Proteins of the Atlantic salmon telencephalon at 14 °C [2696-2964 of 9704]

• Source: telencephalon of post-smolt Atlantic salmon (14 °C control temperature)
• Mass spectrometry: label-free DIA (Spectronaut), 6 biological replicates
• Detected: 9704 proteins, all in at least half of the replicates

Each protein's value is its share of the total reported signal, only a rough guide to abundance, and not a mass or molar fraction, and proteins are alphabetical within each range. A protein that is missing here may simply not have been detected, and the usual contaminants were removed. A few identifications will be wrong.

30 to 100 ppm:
6PGL (6-phosphogluconolactonase) [B9EPN0]; AIP (peptidylprolyl isomerase) [B5X288]; ALDOB (Fructose-bisphosphate aldolase) [O73866]; AMPM1 (Methionine aminopeptidase) [B5X372]; ARHL2 (ADP-ribose glycohydrolase ARH3) [B5XG88]; ASNS (Asparagine synthetase [glutamine-hydrolyzing]) [B5X2U4]; ATPG (ATP synthase subunit gamma) [B5XB94]; BRI3B (BRI3-binding protein) [C0HBA4]; ca5a (Carbonic anhydrase) [A0A1S3KMI4]; CHCH2 (Coiled-coil-helix-coiled-coil-helix domain-containing protein 2) [B9ELH0]; cnpy3 (Canopy homolog 3 isoform X1) [A0A1S3NA07]; CSK22 (Casein kinase II subunit alpha) [C0HB27]; CSN3 (COP9 signalosome complex subunit 3) [B5X4W9]; CSN6 (COP9 signalosome complex subunit 6) [B9EPB6]; CXA1 (Gap junction protein) [C0HA32]; dnajc6 (Tyrosine-protein phosphatase auxilin isoform X1) [A0A1S3KKM5]; elavl2 (ELAV-like protein) [A0A1S3SC48]; eml4 (Echinoderm microtubule-associated protein-like 4 isoform X1) [A0A1S3RW82]; fto (Alpha-ketoglutarate-dependent dioxygenase FTO) [A0A1S3PVE1]; gdap1 (Ganglioside-induced differentiation-associated protein 1 isoform X1) [A0A1S3NJE6]; GLYG (Glycogenin-1) [B5X115]; GOSR2 (Golgi SNAP receptor complex member 2) [B5X400]; gstt2b (glutathione transferase) [A0A1S3KXI2]; gtr3 (Solute carrier family 2, facilitated glucose transporter member 3 isoform X2) [A0A1S3N1B9]; HDD1A (Haloacid dehalogenase-like hydrolase domain-containing protein 1A) [B5XA20]; HS90A (Heat shock protein 90-alpha 1) [C0HAB6]; ilf3 (Interleukin enhancer-binding factor 3 homolog isoform X2) [A0A1S3S436]; ipo4 (Importin-4) [A0A1S3QAV1]; KPCA (Kinase C alpha type) [B5XG00].
LOC100136579 (Apolipoprotein B-100 isoform X2) [A0A1S3M8I4]; LOC100194670 (Aflatoxin B1 aldehyde reductase member 2) [B5RI21]; LOC100196663 (Adenosine kinase) [B5DGF0]; LOC100196865 (Noelin isoform X2) [A0A1S3NLM1]; LOC100286710 (non-specific serine/threonine protein kinase) [A0A1S3L6W6]; LOC100380647 (Guanine nucleotide-binding protein G(I) subunit alpha-1) [A0A1S3KPJ2]; LOC100380755 (Astrotactin-1 isoform X1) [A0A1S3LXB7]; LOC100380784 (Basement membrane-specific heparan sulfate proteoglycan core protein isoform X1) [A0A1S3MGE8]; LOC106560588 (Histidine-rich glycoprotein-like) [A0A1S3KKE9]; LOC106560671 (Lissencephaly-1 homolog) [A0A1S3KKH7]; LOC106560791 (Leucine-rich repeat and immunoglobulin-like domain-containing nogo receptor-interacting protein 1) [A0A1S3KLL0]; LOC106560836 (Leucine-rich repeat-containing protein 16B-like) [A0A1S3KM31]; LOC106560931 (SUMO-activating enzyme subunit 2) [A0A1S3KMM9]; LOC106561018 (Cytosolic 5'-nucleotidase 1A-like) [A0A1S3KMT9]; LOC106561350 (CCR4-NOT transcription complex subunit 1-like isoform X1) [A0A1S3KQ05]; LOC106562280 (Protein transport protein Sec31A-like isoform X1) [A0A1S3KV62]; LOC106562928 (Transitional endoplasmic reticulum ATPase) [A0A1S3KY43]; LOC106562961 (Noelin-like isoform X1) [A0A1S3KY34]; LOC106562977 (Heterogeneous nuclear ribonucleoprotein R) [A0A1S3KY44]; LOC106563325 (Intracellular hyaluronan-binding protein 4-like isoform X1) [A0A1S3L015]; LOC106563438 (WD repeat-containing protein 44) [A0A1S3L0Y4]; LOC106563782 (Unconventional myosin-Vb-like isoform X1) [A0A1S3L2G7]; LOC106563933 (1,4-alpha-glucan-branching enzyme-like) [A0A1S3L3I1]; LOC106564180 (Small G protein signaling modulator 1-like isoform X1) [A0A1S3L408]; LOC106564333 (Neuronal pentraxin receptor-like) [A0A1S3L5R6]; LOC106564530 (Interleukin enhancer-binding factor 3-like isoform X1) [A0A1S3L582]; LOC106564596 (Transmembrane channel-like protein) [A0A1S3L5J9]; LOC106564869 (non-specific serine/threonine protein kinase) [A0A1S3L778]; LOC106565257 (Plexin-B1-like isoform X1) [A0A1S3L9K3].
LOC106565300 (ERC protein 2-like) [A0A1S3L9U1]; LOC106565422 (Guanine nucleotide exchange factor MSS4-like) [A0A1S3LAL8]; LOC106565568 (Sodium-coupled neutral amino acid transporter 3-like isoform X1) [A0A1S3LBV0]; LOC106565836 (Succinate--CoA ligase) [A0A1S3LD46]; LOC106565867 (Solute carrier family 2, facilitated glucose transporter member 1-like) [A0A1S3LDQ3]; LOC106566059 (Glutathione peroxidase) [A0A1S3LEG0]; LOC106566384 (Guanine nucleotide-binding protein G(K) subunit alpha-like) [A0A1S3LH14]; LOC106566439 (NSFL1 cofactor p47) [A0A1S3LG78]; LOC106566652 (RNA-binding protein 39-like isoform X1) [A0A1S3LHE5]; LOC106566775 (Aminomethyltransferase) [A0A1S3LIH0]; LOC106567056 (Extended synaptotagmin-1-like isoform X1) [A0A1S3LK75]; LOC106567100 (Adenosine deaminase) [A0A1S3LLS6]; LOC106567421 (Heterogeneous nuclear ribonucleoprotein H-like isoform X1) [A0A1S3LMB4]; LOC106567504 (Gamma-aminobutyric acid receptor subunit gamma-2 isoform X1) [A0A1S3LP05]; LOC106567573 (Trafficking protein particle complex subunit 13) [A0A1S3LNV9]; LOC106567594 (RNA-binding protein Nova-1-like isoform X1) [A0A1S3LNL8]; LOC106567659 (Opioid-binding protein/cell adhesion molecule homolog) [A0A1S3LQ29]; LOC106567662 (Syntaxin-1A isoform X1) [A0A1S3LNX7]; LOC106567667 (Protein phosphatase 1E-like) [A0A1S3LPE1]; LOC106567957 (Coxsackievirus and adenovirus receptor homolog) [A0A1S3LR61]; LOC106568136 (Serine/threonine-protein phosphatase) [A0A1S3LSZ3]; LOC106568500 (Synaptobrevin homolog YKT6-like) [A0A1S3LTR5]; LOC106568513 (Lysosome membrane protein 2-like) [A0A1S3LV03]; LOC106568747 (phosphatidylinositol-4,5-bisphosphate 3-kinase) [A0A1S3LVG7]; LOC106569120 (Arf-GAP with GTPase, ANK repeat and PH domain-containing protein 3-like) [A0A1S3LXJ5]; LOC106569155 (Dual specificity protein phosphatase 22-B-like) [A0A1S3LXM4]; LOC106569837 (non-specific serine/threonine protein kinase) [A0A1S3M267]; LOC106570300 (Septin) [A0A1S3M3Z4]; LOC106571444 (CAD protein) [A0A1S3MA18].
LOC106571480 (WD repeat-containing protein 26 isoform X1) [A0A1S3MAL4]; LOC106571738 (1-phosphatidylinositol 4,5-bisphosphate phosphodiesterase beta-1-like) [A0A1S3MC40]; LOC106571865 (Membrane-associated guanylate kinase, WW and PDZ domain-containing protein 1-like isoform X1) [A0A1S3MCB3]; LOC106572599 (SAP domain-containing ribonucleoprotein-like isoform X1) [A0A1S3MH49]; LOC106572845 (Transporter) [A0A1S3MJ00]; LOC106573329 (ADP-ribosylation factor-like protein 1) [A0A1S3MKP4]; LOC106573420 (Tetraspanin) [A0A1S3MLF6]; LOC106573516 (Pro-cathepsin H-like) [A0A1S3MLP9]; LOC106574114 (Protein XRP2) [A0A1S3MQX0]; LOC106574338 (Neural cell adhesion molecule 2-like isoform X1) [A0A1S3MR61]; LOC106574392 (Ladderlectin-like) [A0A1S3MSG2]; LOC106574433 (Inactive dipeptidyl peptidase 10-like isoform X1) [A0A1S3MRM5]; LOC106574647 (Tetraspanin) [A0A1S3MSP3]; LOC106574726 (CD48 antigen-like) [A0A1S3MTW7]; LOC106574835 (Uncharacterized protein LOC106574835) [A0A1S3MTC5]; LOC106575684 (Propionyl-CoA carboxylase alpha chain, mitochondrial-like) [A0A1S3MX84]; LOC106575942 (Glyceraldehyde-3-phosphate dehydrogenase) [B5DGR5]; LOC106576424 (Myotrophin) [A0A1S3N0W7]; LOC106576486 (Protein arginine N-methyltransferase 8-B-like) [A0A1S3N1G5]; LOC106578049 (Ras-related protein Rab-39B-like) [A0A1S3N9C9]; LOC106578299 (Leucine-rich repeat-containing protein 4B-like) [A0A1S3NAF0]; LOC106578439 (Rho GTPase-activating protein 33-like isoform X1) [A0A1S3NC63]; LOC106578658 (Leucine zipper transcription factor-like protein 1) [A0A1S3NCH7]; LOC106578745 (Nidogen-1-like isoform X1) [A0A1S3ND03]; LOC106579024 (Vesicle transport through interaction with t-SNAREs homolog 1A-like isoform X1) [A0A1S3NF80]; LOC106579449 (GRAM domain-containing protein 1C-like) [A0A1S3NHA5]; LOC106579565 (Dipeptidyl aminopeptidase-like protein 6 isoform X1) [A0A1S3NIQ9]; LOC106579649 (Band 4.1-like protein 3 isoform X1) [A0A1S3NJ09]; LOC106579799 (Somatostatin-1A) [A0A1S3NJM5].
LOC106579929 (4-hydroxyphenylpyruvate dioxygenase) [A0A1S3NK75]; LOC106579935 (Aspartate beta-hydroxylase domain-containing protein 2-like) [A0A1S3NKU5]; LOC106579949 (Citron Rho-interacting kinase-like isoform X1) [A0A1S3NKA7]; LOC106580464 (Serine/threonine-protein phosphatase PGAM5, mitochondrial-like) [A0A1S3NPB1]; LOC106580550 (Testosterone 17-beta-dehydrogenase 3-like) [A0A1S3PFX5]; LOC106580622 (Uncharacterized protein LOC106580622) [A0A1S3NQ40]; LOC106581054 (T-complex protein 1 subunit zeta-like) [A0A1S3NS46]; LOC106581509 (T-lymphoma invasion and metastasis-inducing protein 1-like) [A0A1S3NV08]; LOC106581949 (ubiquitinyl hydrolase 1) [A0A1S3NX61]; LOC106582025 (Rho guanine nucleotide exchange factor 7-like isoform X2) [A0A1S3NY15]; LOC106582358 (CLIP-associating protein 1-like isoform X1) [A0A1S3NZR4]; LOC106582698 (DCC-interacting protein 13-alpha-like isoform X1) [A0A1S3P1H3]; LOC106583180 (SLIT-ROBO Rho GTPase-activating protein 3 isoform X1) [A0A1S3P4R4]; LOC106583241 (Complement C1q-like protein 4) [A0A1S3P4X6]; LOC106583902 (Calcium-transporting ATPase) [A0A1S3P8R4]; LOC106585059 (Clathrin heavy chain) [A0A1S3PFW9]; LOC106585266 (Inositol polyphosphate 5-phosphatase K-like isoform X1) [A0A1S3PGG7]; LOC106585520 (Nuclear receptor corepressor 2-like) [A0A1S3PI04]; LOC106585590 (Long-chain-fatty-acid--CoA ligase) [A0A1S3PIG7]; LOC106585612 (Phytanoyl-CoA hydroxylase-interacting protein-like isoform X1) [A0A1S3PIL7]; LOC106585643 (Beta-2-glycoprotein 1) [A0A1S3PIP9]; LOC106586032 (Guanine nucleotide-binding protein G(I)/G(S)/G(O) subunit gamma-13-like isoform X1) [A0A1S3PKX6]; LOC106586253 (Interferon-inducible double-stranded RNA-dependent protein kinase activator A homolog) [A0A1S3PM96]; LOC106586273 (Pyridoxal kinase) [A0A1S3PMN8]; LOC106586306 (Transmembrane protein 163) [A0A1S3PMN9]; LOC106586313 (UBX domain-containing protein 4-like isoform X1) [A0A1S3PMP9]; LOC106586448 (Microtubule-associated protein) [A0A1S3PPL7]; LOC106587349 (Ubiquitin carboxyl-terminal hydrolase) [A0A1S3PTY0]; LOC106587477 (Vesicular glutamate transporter 2.1) [A0A1S3PVX9].
LOC106587815 (LysM and putative peptidoglycan-binding domain-containing protein 2-like) [A0A1S3PXK7]; LOC106587883 (LRP chaperone MESD) [A0A1S3PWD8]; LOC106588334 (Acidic leucine-rich nuclear phosphoprotein 32 family member) [A0A1S3PYI5]; LOC106588405 (E3 ubiquitin/ISG15 ligase TRIM25-like) [A0A1S3PYN9]; LOC106588550 (Rho guanine nucleotide exchange factor 2-like isoform X1) [A0A1S3PZN4]; LOC106588580 (Synaptic vesicle glycoprotein 2A-like isoform X1) [A0A1S3PZR4]; LOC106589411 (Protein kinase C) [A0A1S3Q4D2]; LOC106589665 (Paralemmin-3-like) [A0A1S3Q630]; LOC106589925 (poly(ADP-ribose) glycohydrolase) [A0A1S3Q790]; LOC106590040 (Kinesin-like protein) [A0A1S3Q7T5]; LOC106590186 (DnaJ homolog subfamily C member 13-like isoform X1) [A0A1S3Q8S9]; LOC106590254 (Programmed cell death protein 6-like isoform X1) [A0A1S3Q9G7]; LOC106590406 (alanine transaminase) [A0A1S3QA59]; LOC106590835 (GTP-binding protein 1-like) [A0A1S3QBW7]; LOC106592068 (Vacuolar protein sorting-associated protein 16 homolog) [A0A1S3QFV1]; LOC106592768 (Ryanodine receptor 2-like) [A0A1S3QJN9]; LOC106593600 (Poly(A)-specific ribonuclease PARN) [A0A1S3QKB8]; LOC106593672 (Programmed cell death 6-interacting protein-like) [A0A1S3QKG1]; LOC106593871 (Glutaredoxin 3-like) [A0A1S3QLV6]; LOC106594746 (Probable serine carboxypeptidase CPVL) [B5X1M9]; LOC106595673 (Complement factor H-like) [A0A1S3QR20]; LOC106599485 (WD repeat-containing protein 37 isoform X1) [A0A1S3R3C6]; LOC106599706 (Cadherin-2-like) [A0A1S3R3Q6]; LOC106600692 (U1 small nuclear ribonucleoprotein 70 kDa) [A0A1S3R7I8]; LOC106600868 (Sodium channel protein) [A0A1S3R8J0]; LOC106600884 (Sulfurtransferase) [A0A1S3R8M5]; LOC106600941 (Serine/threonine-protein kinase BRSK2-like isoform X1) [A0A1S3R8Y5]; LOC106601193 (UV excision repair protein RAD23) [A0A1S3R9Y6]; LOC106601225 (RNA helicase) [A0A1S3RAH4].
LOC106601544 (ER membrane protein complex subunit 10-like) [A0A1S3RAB6]; LOC106601547 (Nucleobindin-1-like) [A0A1S3RAC6]; LOC106601593 (TBC1 domain family member 10B-like isoform X1) [A0A1S3RAK3]; LOC106601651 (Hydroxyacylglutathione hydrolase isoform X1) [A0A1S3RAT8]; LOC106601728 (C-Jun-amino-terminal kinase-interacting protein 4-like) [A0A1S3RCR1]; LOC106601793 (Protein Njmu-R1-like isoform X1) [A0A1S3RCZ5]; LOC106601804 (ADP-ribosylation factor-binding protein GGA3-like) [A0A1S3RD35]; LOC106601960 (Rho GDP-dissociation inhibitor 2-like) [A0A1S3RDD3]; LOC106602282 (inorganic diphosphatase) [A0A1S3RD52]; LOC106602362 (Serine/threonine-protein kinase DCLK2-like) [A0A1S3REY4]; LOC106602744 (Tripartite motif-containing protein 2 isoform X1) [A0A1S3RGZ5]; LOC106602769 (Programmed cell death protein 4) [A0A1S3RFK8]; LOC106602979 (Phosphofurin acidic cluster sorting protein 1-like isoform X1) [A0A1S3RGZ3]; LOC106603108 (non-specific serine/threonine protein kinase) [A0A1S3RIZ8]; LOC106603262 (Protocadherin-1-like isoform X1) [A0A1S3RJX7]; LOC106603279 (Unconventional myosin-XVIIIa-like isoform X1) [A0A1S3RIU7]; LOC106603370 (Unconventional myosin-Ic-like isoform X1) [A0A1S3RJJ4]; LOC106604140 (Matrin-3-like isoform X1) [A0A1S3RP21]; LOC106604227 (Glucosamine-6-phosphate isomerase) [A0A1S3RQQ8]; LOC106604541 (SEC23-interacting protein-like isoform X1) [A0A1S3RSE1]; LOC106604623 (Signal recognition particle subunit SRP72) [A0A1S3RSV5]; LOC106604630 (Complexin-1-like) [A0A1S3RRI5]; LOC106604654 (Catenin delta-1-like isoform X1) [A0A1S3RT27]; LOC106605032 (Malic enzyme) [A0A1S3RTV7]; LOC106605063 (Microtubule-actin cross-linking factor 1, isoforms 1/2/3/5-like isoform X1) [A0A1S3RVD2]; LOC106605435 (Nucleoside diphosphate-linked moiety X motif 17) [A0A1S3RWC7]; LOC106605818 (Epsin-1-like) [C0HAA4]; LOC106605920 (Complement C4-like) [A0A1S3RYT8]; LOC106606337 (Neuronal-specific septin-3-like) [A0A1S3S0I2].
LOC106606779 (Uncharacterized protein C19orf52-like) [A0A1S3S2K0]; LOC106607221 (Glucosidase 2 subunit beta) [A0A1S3S558]; LOC106607264 (C-type mannose receptor 2-like) [A0A1S3S5A4]; LOC106607357 (BAI1-associated protein 3-like) [A0A1S3S5X0]; LOC106607745 (Ankyrin-3-like isoform X1) [A0A1S3S8D2]; LOC106607775 (Gap junction protein) [A0A1S3S8C6]; LOC106608255 (ER membrane protein complex subunit 7) [A0A1S3SB67]; LOC106608335 (SH3 domain-binding glutamic acid-rich-like protein) [A0A1S3SBI6]; LOC106608675 (Macrophage-capping protein-like isoform X1) [A0A1S3SD32]; LOC106609014 (Vang-like protein) [A0A1S3SEN9]; LOC106609210 (protein-tyrosine-phosphatase) [A0A1S3SFU4]; LOC106609562 (Cytoskeleton-associated protein 4-like) [A0A1S3SI13]; LOC106609735 (Membrane-associated progesterone receptor component 1-like) [A0A1S3SIM9]; LOC106609814 (Thyrotropin-releasing hormone-degrading ectoenzyme-like) [A0A1S3SIZ2]; LOC106610271 (Fatty acid synthase) [A0A1S3SKZ6]; LOC106611228 (Sorting nexin) [A0A1S3SQS4]; LOC106611818 (Eukaryotic peptide chain release factor subunit 1) [A0A1S3SU84]; LOC106612514 (Alpha-2-macroglobulin-like) [A0A1S3SXX8]; LOC106612570 (A-kinase anchor protein SPHKAP-like isoform X1) [A0A1S3SYA6]; LOC106613121 (Long-chain-fatty-acid--CoA ligase 3-like) [A0A1S3T1T3]; LOC106613347 (ryanodine receptor 1-like) [A0A1S3T2Z1]; LOC106613587 (Antithrombin-III-like) [A0A1S3T4H3]; LSM6 (U6 snRNA-associated Sm-like protein LSm6) [B9EL52]; lss (Terpene cyclase/mutase family member) [A0A1S3NWH1]; lzic (Protein LZIC isoform X1) [A0A1S3MDF4]; macrod2 (O-acetyl-ADP-ribose deacetylase MACROD2 isoform X1) [A0A1S3SFT0]; man2c1 (alpha-mannosidase) [A0A1S3PE71]; mapk10 (Stress-activated protein kinase JNK) [A0A1S3LTV9]; mars (Methionine--tRNA ligase, cytoplasmic) [A0A1S3LES7].
MDHC (Malate dehydrogenase) [B5X2Q1]; METK1 (S-adenosylmethionine synthase) [C0H8K5]; MIME (Mimecan) [B5X6F3]; mrpl17 (39S ribosomal protein L17, mitochondrial) [A0A1S3N6S7]; NDUS1 (NADH-ubiquinone oxidoreductase 75 kDa subunit, mitochondrial) [B5X3P9]; neto2 (Neuropilin and tolloid-like protein 2) [A0A1S3KTG4]; nrxn1 (Neurexin-1-beta isoform X1) [A0A1S3Q6E1]; NUDC (Nuclear migration protein nudC) [C0H9I3]; PAPS2 (Bifunctional 3-phosphoadenosine 5-phosphosulfate synthetase 2) [B5X3P0]; PENK (Proenkephalin A) [B5X739]; pi4ka (1-phosphatidylinositol 4-kinase) [A0A1S3KWW1]; plcb4 (1-phosphatidylinositol 4,5-bisphosphate phosphodiesterase) [A0A1S3MB60]; pmpcb (Mitochondrial-processing peptidase subunit beta) [A0A1S3SIU8]; PNPO (pyridoxal 5'-phosphate synthase) [B5X970]; ppl (Periplakin) [A0A1S3S0W8]; PPOX (Protoporphyrinogen oxidase) [C0HBP2]; PPT1 (Palmitoyl-protein thioesterase 1) [B5XBP6]; prkar1a (cAMP-dependent protein kinase type I-alpha regulatory subunit) [A0A1S3Q5S3]; prpf39 (Pre-mRNA-processing factor 39 isoform X1) [A0A1S3MB64]; PSME3 (Proteasome activator complex subunit 3) [B9EP79]; psmg2 (Proteasome assembly chaperone 2) [A0A1S3M6Z7]; rig (40S ribosomal protein S15) [Q9YGQ0]; RT31 (28S ribosomal protein S31, mitochondrial) [B5X2G7]; sdcbp (Syntenin-1 isoform X2) [A0A1S3Q902]; SF3A3 (Splicing factor 3A subunit 3) [B5X1D0]; sgip1 (SH3-containing GRB2-like protein 3-interacting protein 1 isoform X1) [A0A1S3KJG7]; SORCN (Sorcin) [B9EMB8]; SSRD (Translocon-associated protein subunit delta) [B5XBL0]; stk24 (Serine/threonine-protein kinase 24) [A0A1S3PMC8].
SURF4 (Surfeit locus protein 4) [B5X2A8]; SYFA (phenylalanine--tRNA ligase) [B5X2Q7]; tapbp (TAP binding protein isoform X1) [Q0ZHH3]; THEM2 (Thioesterase superfamily member 2) [B9ELN1]; TMM33 (Transmembrane protein 33) [B5XF83]; trappc1 (Trafficking protein particle complex subunit) [A0A1S3QGI3]; trappc2l (Trafficking protein particle complex subunit 2-like protein) [B5XGE7]; ttr (Transthyretin) [A0A1S3KJ28].